**Vitis vinifera VITISV_037281, Haloacid dehalogenase-like hydrolase domain-containing protein Sgpp**

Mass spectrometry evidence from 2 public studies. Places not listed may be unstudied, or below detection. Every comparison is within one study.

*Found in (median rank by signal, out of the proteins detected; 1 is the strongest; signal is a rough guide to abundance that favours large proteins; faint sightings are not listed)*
• berry skin (Vitis vinifera with Vitis labrusca)  #530 of 820 (1 study)
• berry skin (Vitis vinifera with Vitis berlandieri with Vitis riparia)  #620 of 1000 (1 study)
• berry skin  #670 of 1000 (1 study)
• leaf petiole  #1400 of 3900 (1 study)
• leaf petiole (Vitis vinifera with Grapevine red blotch virus)  #1700 of 4000 (1 study)
• leaf (Vitis vinifera with Grapevine red blotch virus)  #1900 of 3000 (1 study)
• leaf  #1900 of 2900 (1 study)